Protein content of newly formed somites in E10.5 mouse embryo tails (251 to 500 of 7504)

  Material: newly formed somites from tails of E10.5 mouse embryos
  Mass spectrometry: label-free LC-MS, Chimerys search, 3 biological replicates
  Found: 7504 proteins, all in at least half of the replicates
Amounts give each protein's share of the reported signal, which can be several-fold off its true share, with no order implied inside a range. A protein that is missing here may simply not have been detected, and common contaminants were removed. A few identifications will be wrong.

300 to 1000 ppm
gene	accession	protein
Aars1	Q8BGQ7	Alanine--tRNA ligase, cytoplasmic
Aco2	Q99KI0	Aconitate hydratase, mitochondrial
Actn1	Q7TPR4	Alpha-actinin-1
Adh5	P28474	Alcohol dehydrogenase class-3
Aldh2	P47738	Aldehyde dehydrogenase, mitochondrial
Anp32a	O35381	Acidic leucine-rich nuclear phosphoprotein 32 family member A
Anp32b	Q9EST5	Acidic leucine-rich nuclear phosphoprotein 32 family member B
Anxa5	P48036	Annexin A5
Arcn1	Q5XJY5	Coatomer subunit delta
Arhgdia	Q99PT1	Rho GDP-dissociation inhibitor 1
Atp1a1	Q8VDN2	Sodium/potassium-transporting ATPase subunit alpha-1
Atp2a2	Q5DTI2	ATPase, Ca++ transporting, cardiac muscle, slow twitch 2, isoform CRA_b
Atp5c1	Q3UD06	ATP synthase subunit gamma
Atxn10	P28658	Ataxin-10
Bzw1	A0A087WQS2	Basic leucine zipper and W2 domain-containing protein 1
Cacybp	Q9CXW3	Calcyclin-binding protein
Cand2	Q6ZQ73	Cullin-associated NEDD8-dissociated protein 2
Canx	Q5SUC3	Calnexin, isoform CRA_a
Cap1	P40124	Adenylyl cyclase-associated protein 1
Cbx3	Q9DCC5	Cbx3 protein
Cbx5	Q61686	Chromobox protein homolog 5
Cdc37	Q61081	Hsp90 co-chaperone Cdc37
Cdk1	P11440	Cyclin-dependent kinase 1
Copa	Q8CIE6	Coatomer subunit alpha
Copb1	Q9JIF7	Coatomer subunit beta
Copb2	O55029	Coatomer subunit beta'
Crabp2	P22935	Cellular retinoic acid-binding protein 2
Csde1	Q3U1S6	Putative uncharacterized protein
Ctps1	P70698	CTP synthase 1
Cycs	Q56A15	Cytochrome c
Ddx1	Q91VR5	ATP-dependent RNA helicase DDX1
Ddx17	Q3U741	DEAD (Asp-Glu-Ala-Asp) box polypeptide 17, isoform CRA_a
Ddx21	Q9JIK5	Nucleolar RNA helicase 2
Ddx46	Q569Z5	Probable ATP-dependent RNA helicase DDX46
Dnaja2	Q3TFF0	Putative uncharacterized protein
Dnmt1	Q3UHZ3	Putative uncharacterized protein
Dpysl5	Q9EQF6	Dihydropyrimidinase-related protein 5
Eef1d	A0A0R4J1E2	Elongation factor 1-delta
Eif2s1	Q6ZWX6	Eukaryotic translation initiation factor 2 subunit 1
Eif3d	O70194	Eukaryotic translation initiation factor 3 subunit D
Eif3e	Q3UIG0	Eukaryotic translation initiation factor 3 subunit E
Eif3f	Q3U8X1	Eukaryotic translation initiation factor 3 subunit F
Eif3h	Q5M9L0	Eukaryotic translation initiation factor 3 subunit H
Eif3i	Q9QZD9	Eukaryotic translation initiation factor 3 subunit I
Eif3l	Q8QZY1	Eukaryotic translation initiation factor 3 subunit L
Eif4g2	F7CBP1	Eukaryotic translation initiation factor 4 gamma 2
Elavl1	P70372	ELAV-like protein 1
Elp1	Q7TT37	Elongator complex protein 1
Eno3	P21550	Beta-enolase
Epb41l2	B6ZHD0	Erythrocyte protein band 4.1-like 2
Fabp5	Q05816	Fatty acid-binding protein 5
Fbl	P35550	rRNA 2'-O-methyltransferase fibrillarin
Fbn2	Q61555	Fibrillin-2
Fh	P97807	Fumarate hydratase, mitochondrial
Fkbp3	Q62446	Peptidyl-prolyl cis-trans isomerase FKBP3
G3bp2	P97379	Ras GTPase-activating protein-binding protein 2
Gars1	Q9CZD3	Glycine--tRNA ligase
Gart	Q64737	Trifunctional purine biosynthetic protein adenosine-3
Glg1	Q61543	Golgi apparatus protein 1
Gm20425	E9Q035	Uncharacterized protein
Gmps	Q3THK7	GMP synthase [glutamine-hydrolyzing]
Gspt1	Q8R050	Eukaryotic peptide chain release factor GTP-binding subunit ERF3A
Gtf2i	Q3UHU8	General transcription factor II-I
H1-1	P43275	Histone H1.1
H1-4	P43274	Histone H1.4
Hdac1	Q58E49	Histone deacetylase
Hdlbp	Q3V1M8	Putative uncharacterized protein
Hk2	O08528	Hexokinase-2
Hmgcs1	Q3UWQ9	Putative uncharacterized protein
Hnrnpa0	Q9CX86	Heterogeneous nuclear ribonucleoprotein A0
Hspg2	B1B0C7	Basement membrane-specific heparan sulfate proteoglycan core protein
Huwe1	A2AFQ0	E3 ubiquitin-protein ligase HUWE1
Iars1	Q8BU30	Isoleucine--tRNA ligase, cytoplasmic
Idh1	Q8C338	Isocitrate dehydrogenase
Idh2	P54071	Isocitrate dehydrogenase [NADP], mitochondrial
Igf2bp2	Q5SF07	Insulin-like growth factor 2 mRNA-binding protein 2
Igf2bp3	Q9CPN8	Insulin-like growth factor 2 mRNA-binding protein 3
Igf2r	B7ZWC4	Insulin-like growth factor 2 receptor
Ilf3	A0A1L1STE4	Interleukin enhancer-binding factor 3
Immt	Q3U7N2	MICOS complex subunit MIC60
Ipo7	Q9EPL8	Importin-7
Itgb1	P09055	Integrin beta-1
Kars	Q8R2P8	Lysine--tRNA ligase
Kpna2	Q52L97	Importin subunit alpha
Krt8	P11679	Keratin, type II cytoskeletal 8
Lap3	Q9CPY7	Cytosol aminopeptidase
Lars	Q7TSZ3	Leucyl-tRNA synthetase
Lig1	Q3U4X8	DNA ligase
Lrpprc	Q6PB66	Leucine-rich PPR motif-containing protein, mitochondrial
Macroh2a2	Q8CCK0	Core histone macro-H2A.2
Marcksl1	P28667	MARCKS-related protein
Mat2a	Q3THS6	S-adenosylmethionine synthase isoform type-2
Mcm4	Q542F4	DNA helicase
Mcm5	P49718	DNA replication licensing factor MCM5
Mdh1	P14152	Malate dehydrogenase, cytoplasmic
Mki67	E9PVX6	Proliferation marker protein Ki-67
Msh2	P43247	DNA mismatch repair protein Msh2
Msh6	P54276	DNA mismatch repair protein Msh6
Myl12b	Q3THE2	Myosin regulatory light chain 12B
Naa15	G3X8Y3	N-alpha-acetyltransferase 15, NatA auxiliary subunit
Naca	P70670	Nascent polypeptide-associated complex subunit alpha, muscle-specific form
Nap1l4	Q8C1W9	Putative uncharacterized protein
Ncam1	A0A0A6YY91	Neural cell adhesion molecule 1
Nes	Q6P5H2	Nestin
Nop56	Q9D6Z1	Nucleolar protein 56
Nt5dc2	Q91X76	5'-nucleotidase domain containing 2
Nudc	O35685	Nuclear migration protein nudC
Numa1	E9Q7G0	Nuclear mitotic apparatus protein 1
Nup93	Q8BJ71	Nuclear pore complex protein Nup93
Oat	Q3TG75	Ornithine aminotransferase, isoform CRA_b
Paics	Q9DCL9	Bifunctional phosphoribosylaminoimidazole carboxylase/phosphoribosylaminoimidazole succinocarboxamide synthetase
Park7	Q99LX0	Parkinson disease protein 7 homolog
Parp1	Q921K2	Poly [ADP-ribose] polymerase
Pcbp2	B2M1R7	Poly(RC) binding protein 2
Pebp1	Q3TGC5	Putative uncharacterized protein
Pfas	Q5SUR0	Phosphoribosylformylglycinamidine synthase
Pfkl	P12382	ATP-dependent 6-phosphofructokinase, liver type
Pgd	Q3UAG2	6-phosphogluconate dehydrogenase, decarboxylating
Phb1	P67778	Prohibitin 1
Phb2	Q3V235	Prohibitin 2
Phgdh	Q61753	D-3-phosphoglycerate dehydrogenase
Pitrm1	Q8K411	Presequence protease, mitochondrial
Ppa1	Q3UA53	Putative uncharacterized protein
Ppib	Q9DCY1	Peptidyl-prolyl cis-trans isomerase
Ppid	Q9CR16	Peptidyl-prolyl cis-trans isomerase D
Ppp1ca	P62137	Serine/threonine-protein phosphatase PP1-alpha catalytic subunit
Ppp3cb	G3X8U7	Serine/threonine-protein phosphatase
Prep	Q9QUR6	Prolyl endopeptidase
Prpf19	Q99KP6	Pre-mRNA-processing factor 19
Psat1	Q3ULZ3	Phosphoserine aminotransferase
Psip1	Q99JF8	PC4 and SFRS1-interacting protein
Psma1	Q9R1P4	Proteasome subunit alpha type-1
Psma4	Q9R1P0	Proteasome subunit alpha type-4
Psma6	Q9QUM9	Proteasome subunit alpha type-6
Psma7	Q3TN31	Proteasome subunit alpha type
Psmb1	O09061	Proteasome subunit beta type-1
Psmb5	O55234	Proteasome subunit beta type-5
Psmc1	P62192	26S proteasome regulatory subunit 4
Psmc2	P46471	26S proteasome regulatory subunit 7
Psmc3	O88685	26S proteasome regulatory subunit 6A
Psmc4	P54775	26S proteasome regulatory subunit 6B
Psmc5	A0A1S6GWH1	Uncharacterized protein
Psmc6	Q14AQ1	Proteasome (Prosome, macropain) 26S subunit, ATPase, 6
Psmd1	Q3TXS7	26S proteasome non-ATPase regulatory subunit 1
Psmd11	Q8BG32	26S proteasome non-ATPase regulatory subunit 11
Psmd12	Q9D8W5	26S proteasome non-ATPase regulatory subunit 12
Psmd13	Q9WVJ2	26S proteasome non-ATPase regulatory subunit 13
Psmd3	P14685	26S proteasome non-ATPase regulatory subunit 3
Psmd6	Q99JI4	26S proteasome non-ATPase regulatory subunit 6
Ptbp1	Q5RJV5	Polypyrimidine tract binding protein 1
Ptbp2	Q91Z31	Polypyrimidine tract-binding protein 2
Ptges3	Q3TJG6	Putative uncharacterized protein
Ptms	Q66JR8	Ptms protein
Q3UK30	Q3UK30	RNA-binding protein FUS
Qars1	Q8BML9	Glutamine--tRNA ligase
Raly	Q3U3F6	HnRNP-associated with lethal yellow, isoform CRA_f
Ranbp2	Q9ERU9	E3 SUMO-protein ligase RanBP2
Rangap1	Q6ZPH4	MKIAA1835 protein
Rars1	Q9D0I9	Arginine--tRNA ligase, cytoplasmic
Rbm14	Q8C2Q3	RNA-binding protein 14
Rbm3	Q545K5	MCG116386, isoform CRA_a
Rdx	Q3UJJ8	Putative uncharacterized protein
Rhoa	Q9QUI0	Transforming protein RhoA
Rpl11	Q9CXW4	Large ribosomal subunit protein uL5
Rpl22	Q4VAG4	Large ribosomal subunit protein eL22
Rpl26	P61255	Large ribosomal subunit protein uL24
Rpl28	Q5M9J8	Large ribosomal subunit protein eL28
Rpl30	Q58DZ3	Large ribosomal subunit protein eL30
Rpl34	Q9D1R9	Large ribosomal subunit protein eL34
Rpl35a	Q6ZWX1	Large ribosomal subunit protein eL33
Rpl37a	Q4VAF2	MCG112980, isoform CRA_a
Rpl38	Q9JJI8	Large ribosomal subunit protein eL38
Rpn1	Q91YQ5	Dolichyl-diphosphooligosaccharide--protein glycosyltransferase subunit 1
Rps17	Q8BT90	Putative uncharacterized protein
Rps21	Q9CQR2	Small ribosomal subunit protein eS21
Rps23	Q9CZI5	Putative uncharacterized protein
Rps24	Q9CQK2	40S ribosomal protein S24
Rps27	Q6ZWU9	Small ribosomal subunit protein eS27
Rps28	P62858	Small ribosomal subunit protein eS28
Rps29	P62274	Small ribosomal subunit protein uS14
Rps5	P97461	Small ribosomal subunit protein uS7
Rrm1	P07742	Ribonucleoside-diphosphate reductase large subunit
Rtcb	Q99LF4	RNA-splicing ligase RtcB homolog
Ruvbl1	Q3UJN2	RuvB-like helicase
Ruvbl2	Q3UXP2	RuvB-like helicase
Sae1	Q9R1T2	SUMO-activating enzyme subunit 1
Sdha	Q8K2B3	Succinate dehydrogenase [ubiquinone] flavoprotein subunit, mitochondrial
Septin11	A0A0J9YUL3	Septin 11, isoform CRA_b
Septin2	P42208	Septin-2
Sf3a1	Q8K4Z5	Splicing factor 3A subunit 1
Sf3b1	G5E866	Splicing factor 3B subunit 1
Sf3b2	Q3UJB0	Splicing factor 3B subunit 2
Shmt2	Q9CZN7	Serine hydroxymethyltransferase, mitochondrial
Slc25a3	Q3THU8	Putative uncharacterized protein
Slc25a5	P51881	ADP/ATP translocase 2
Smarca4	A0A0R4J170	Transcription activator BRG1
Smarca5	Q91ZW3	SWI/SNF-related matrix-associated actin-dependent regulator of chromatin subfamily A member 5
Smarcc1	P97496	SWI/SNF complex subunit SMARCC1
Smc1a	Q9CU62	Structural maintenance of chromosomes protein 1A
Smc2	Q8CG48	Structural maintenance of chromosomes protein 2
Smc4	Q8CG47	Structural maintenance of chromosomes protein 4
Snd1	Q3TW51	Putative uncharacterized protein
Snrnp70	A2RS68	Small nuclear ribonucleoprotein 70 (U1)
Snrpb	P27048	Small nuclear ribonucleoprotein-associated protein B
Snrpd2	Q14AF6	Small nuclear ribonucleoprotein Sm D2
Snrpd3	P62320	Small nuclear ribonucleoprotein Sm D3
Srm	Q543H0	Spermidine synthase
Srrm2	Q8BTI8	Serine/arginine repetitive matrix protein 2
Srrt	Q99MR6	Serrate RNA effector molecule homolog
Srsf2	Q8C671	Putative uncharacterized protein
Srsf3	P84104	Serine/arginine-rich splicing factor 3
Srsf6	Q3TWW8	Serine/arginine-rich splicing factor 6
Srsf7	Q8BL97	Serine/arginine-rich splicing factor 7
Ssrp1	Q08943	FACT complex subunit SSRP1
St13	Q3U8D2	Putative uncharacterized protein
Stau2	Q8CJ67	Double-stranded RNA-binding protein Staufen homolog 2
Stmn1	Q545B6	Stathmin
Strap	Q9Z1Z2	Serine-threonine kinase receptor-associated protein
Supt16	G3X956	Suppressor of Ty 16
Tagln2	Q9WVA4	Transgelin-2
Taldo1	A0A1B0GR11	Transaldolase
Tars1	Q9D0R2	Threonine--tRNA ligase 1, cytoplasmic
Thop1	A0A0R4IZY0	Thimet oligopeptidase
Tln1	P26039	Talin-1
Tnpo1	Q8BFY9	Transportin-1
Top1	Q04750	DNA topoisomerase 1
Top2a	Q01320	DNA topoisomerase 2-alpha
Tpm4	Q6IRU2	Tropomyosin alpha-4 chain
Tpp2	Q3TW28	Putative uncharacterized protein
Tuba4a	A0A0A0MQA5	Tubulin alpha chain
Tubb2b	B2RSN3	Tubulin beta chain
Tubb4b	P68372	Tubulin beta-4B chain
Tufm	Q8BFR5	Elongation factor Tu, mitochondrial
Txn	P10639	Thioredoxin
Txnrd1	Q9JMH6	Thioredoxin reductase 1, cytoplasmic
Ube2n	P61089	Ubiquitin-conjugating enzyme E2 N
Umps	P13439	Uridine 5'-monophosphate synthase
Upf1	Q9EPU0	Regulator of nonsense transcripts 1
Uqcrc2	Q9DB77	Cytochrome b-c1 complex subunit 2, mitochondrial
Vcl	Q64727	Vinculin
Vdac1	Q60932	Non-selective voltage-gated ion channel VDAC1
Vdac2	G3UX26	Voltage-dependent anion-selective channel protein 2
Vdac3-ps1	A0A140T8V3	Uncharacterized protein
Wdr1	Q3TJY2	Putative uncharacterized protein
Xpo1	Q6P5F9	Exportin-1
Xpo5	Q924C1	Exportin-5
Ybx1	Q3UBT1	Putative uncharacterized protein
Ywhab	Q9CQV8	14-3-3 protein beta/alpha
Ywhag	A8IP69	14-3-3 protein gamma subtype
Ywhah	P68510	14-3-3 protein eta